**Mycobacterium tuberculosis metC Probable O-acetylhomoserine sulfhydrylase MetC (Homocysteine synthase) (O-acetylhomoserine (Thiol)-lyase) (OAH sulfhydrylase) (O-acetyl-L-homoserine sulfhydrylase) [O53390]**

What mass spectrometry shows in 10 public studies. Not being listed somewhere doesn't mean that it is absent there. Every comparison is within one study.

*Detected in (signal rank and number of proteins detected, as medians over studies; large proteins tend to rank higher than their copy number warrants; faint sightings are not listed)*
- cultured cells [rank 540 of 2100 (9 studies, middle half 380 to 580)]

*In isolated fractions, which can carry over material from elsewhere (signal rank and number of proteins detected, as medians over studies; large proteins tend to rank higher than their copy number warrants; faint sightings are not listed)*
- cultured cells, culture medium [rank 150 of 730 (1 study)]

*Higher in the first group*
- acid stress pH 4.5 vs pH 6.5 — cell lysate of Mycobacterium tuberculosis clinical isolate S169 cultures — 2.1× (n=3)

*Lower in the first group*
- corramycin (0.125x MIC, 5 d) vs DMSO — Mycobacterium tuberculosis H37Ra cells grown in 7H9 medium with OADC — 1.6× (n=4)